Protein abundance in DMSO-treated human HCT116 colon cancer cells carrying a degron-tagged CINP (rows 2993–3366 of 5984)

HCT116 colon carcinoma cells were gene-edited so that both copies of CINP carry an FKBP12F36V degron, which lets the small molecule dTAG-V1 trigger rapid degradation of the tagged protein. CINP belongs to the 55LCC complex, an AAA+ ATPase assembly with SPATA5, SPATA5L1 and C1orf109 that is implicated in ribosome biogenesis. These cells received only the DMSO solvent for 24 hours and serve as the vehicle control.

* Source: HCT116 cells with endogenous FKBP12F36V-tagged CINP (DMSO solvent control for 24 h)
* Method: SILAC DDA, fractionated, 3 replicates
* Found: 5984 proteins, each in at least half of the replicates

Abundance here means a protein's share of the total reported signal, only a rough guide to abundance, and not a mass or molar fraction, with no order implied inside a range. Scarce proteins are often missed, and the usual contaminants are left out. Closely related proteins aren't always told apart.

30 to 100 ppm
* ABCD1
* ADA
* ADD1
* AKAP1
* AMPD2
* AP1M1
* AREG
* ARFIP2
* ASPH
* ATG3
* ATP1B1
* BPNT2
* C8orf33
* CCS
* CDK5
* CDKN2AIPNL
* CHCHD6
* CHKA
* CMC2
* CORO1A
* CRYL1
* CRYZL1
* CSRP1
* CTCF
* CYB5R1
* DCK
* DCTN3
* DDX28
* DGKA
* DHX36
* DNAJC5
* DNASE2
* DUS2
* EBP
* EIF2B3
* EIF4ENIF1
* ELMO2
* EPS8
* ERCC6L
* FOXK2
* GCSH
* GMPPA
* GNA11
* GNG10
* HOOK2
* HSD17B8
* HSPBP1
* INPPL1
* INTS6
* ISCA2
* KIF11
* MAFK
* MAGI1
* MAIP1
* MBLAC2
* MCCC2
* MED16
* MED28
* MRPL27
* MRPL41
* MRPS18A
* MRPS24
* MTERF3
* MYL1/MYL3
* MYO19
* NDUFB7
* NFIC
* NME3
* NMRAL1
* NPTN
* NRF1
* NUDT12
* ORC1
* PALS2
* PARS2
* PAWR
* PDCD2L
* PLOD3
* PNO1
* POLB
* POLD2
* POLD4
* POLR1D
* POM121C
* PPM1A
* PPP6R1
* PRPF38A
* PTPN12
* QTRT1
* RAB1B
* RAB23
* RAB3D
* RABEPK
* RAD23A
* RAI14
* RIC8A
* ROCK1
* SCRN2
* SDC4
* SEPTIN10
* SH2D4A
* SH3GLB1
* SMAD2
* SMARCB1
* SMG6
* SPATA18
* SPATS2
* SPEN
* SRA1
* SREK1
* SRSF5
* SSNA1
* STIM1
* STT3B
* SUGCT
* SURF1
* TAX1BP3
* TBC1D10B
* TFB1M
* TM9SF3
* TMED4
* TMEM209
* TONSL
* TRAF2
* TUBGCP2
* UBE2A
* UBE2G2
* UBE3C
* XPC
* ZC3HC1
* ZGPAT
* ZNF512

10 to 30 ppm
* ABCC4
* ACAD11
* ADD3
* ADIRF
* AFG2B
* ARHGAP4
* ARL6IP5
* ARMC10
* ASH2L
* ASL
* ASPSCR1
* ATG5
* ATP5MF
* ATP6V1H
* ATR
* BCAT2
* BLOC1S2
* BPHL
* BROX
* C12orf57
* C1D
* CASKIN1
* CASP8
* CAVIN3
* CBL
* CCDC25
* CCDC9
* CCNB1
* CCNK
* CD151
* CDC40
* CGGBP1
* CHD8
* CHMP1B
* CNBP
* COG2
* COG7
* COX7A2L
* CPS1
* CSNK1E
* CTSA
* CTSC
* CUL5
* CYP51A1
* DAP
* DHRS7B
* DHX29
* DHX40
* DNAJB12
* DNMBP
* DOCK6
* DPM3
* DPY30
* DUS3L
* ECT2L
* EHMT2
* EIF1AD
* EIF2B4
* ELF3
* ENDOG
* ERCC3
* ERGIC3
* EXOC1
* EZH2
* FAM83F
* FAM98A
* FASTKD3
* FERMT2
* FN3KRP
* FNTA
* FXN
* GBA1
* GEMIN6
* GET4
* GINS1
* GLRX
* GOLPH3
* GPX1
* GRIPAP1
* GSPT2
* GTF2A1
* H0YC42, Tumor protein D52
* HERC1
* HID1
* HMCES
* HSBP1
* INTS3
* IREB2
* IRF2BP1
* ISY1
* ITGAV
* ITSN2
* KHDC4
* LDLR
* LIMD1
* LPCAT2
* LRRC8E
* LYPLAL1
* LZIC
* MAP7D3
* MAX
* MBD3
* MBOAT7
* MEAK7
* MECP2
* MED15
* MED4
* MFN2
* MFSD10
* MIS12
* MLF2
* MORF4L1
* MPHOSPH8
* MRI1
* MRM1
* MRPL14
* MRPL2
* MRPL23
* MRPL32
* MRPL51
* MRPL54
* MRPS12
* MRPS18C
* MTHFS
* MTPN
* MYL9
* NAA20
* NAB2
* NCBP2AS2
* NCEH1
* NDUFS7
* NECTIN2
* NFAT5
* NOL9
* OAS3
* OSBPL9
* P4HA2
* PAK1
* PALD1
* PALM
* PCYT1A
* PCYT2
* PEF1
* PEX11B
* PHIP
* PHLDA2
* PIK3C2A
* PISD
* PLCG1
* POLE
* POLR2J/POLR2J3/POLR2J2
* POU2F1/POU2F3/POU2F2
* PPIC
* PPP1R14B
* PPP2R5E
* PPWD1
* PQBP1
* PREB
* PREPL
* PRKAA1
* PSME4
* PTBP3
* PTGFRN
* PTP4A1
* PTPMT1
* QRICH1
* RAB31
* RAB5A
* RABEP1
* RASGRP2
* RBFOX2/RBFOX1
* RBIS
* RBP7
* RECQL5
* REXO2
* RHOF
* RNF126
* RPP25L
* RPUSD3
* RTF1
* SAAL1
* SASS6
* SBF1
* SCYL2
* SDC1
* SDHC
* SEH1L
* SEPTIN8
* SH3PXD2B
* SLC25A19
* SLC25A4
* SMG8
* SMPDL3B
* SMURF2
* SNRPD1
* SNX27
* SOAT1
* SPAST
* SRBD1
* ST14
* STAU2
* SUGP1
* SUN2
* SUOX
* TAB1
* TACC2
* TAF9
* TAP1
* TBC1D9B
* TEAD1
* TEX264
* THOC5
* THUMPD3
* TIMELESS
* TIMM10
* TMED8
* TMTC3
* TMX2
* TOP3A
* TRIM2
* TRMT1L
* TRRAP
* TSPYL1
* TTC9C
* TUBGCP3
* UBAP1
* UBE2D3
* UBE4A
* UBE4B
* UBL5
* UNK
* UTP11
* UTRN
* VAV2
* VPS16
* WAC
* WDFY1
* WIZ
* YES1
* ZKSCAN1
* ZNF185
* ZNF787